Genome assembly chromosome: II (CAMPLR22A2D_LOCUS1333), Triticum aestivum

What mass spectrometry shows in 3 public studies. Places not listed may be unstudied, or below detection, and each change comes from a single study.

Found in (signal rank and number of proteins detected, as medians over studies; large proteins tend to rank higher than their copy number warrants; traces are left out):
- leaf — no. 170 of 4100 (1 study)
- root — no. 250 of 6100 (1 study)
- wheat flour — no. 230 of 1900 (1 study)
- sourdough bread (microbial community with Triticum aestivum) — no. 720 of 1800 (1 study)

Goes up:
- leaves of hydroponically grown wheat seedlings (cultivar Leningradskaya 6); drought (20% PEG-6000, 8 days) vs control: 1.5× (n=3)